rplp2 60S acidic ribosomal protein P2, Xenopus tropicalis [Q28IH1]

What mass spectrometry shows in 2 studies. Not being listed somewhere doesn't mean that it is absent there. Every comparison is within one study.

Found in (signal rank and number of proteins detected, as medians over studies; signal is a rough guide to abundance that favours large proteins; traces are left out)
- toe tip; #340 of 2300 (1 study)
- toe tip with claw; #340 of 2100 (1 study)
- back skin; #390 of 2100 (1 study)
- embryo; #500 of 1900 (1 study)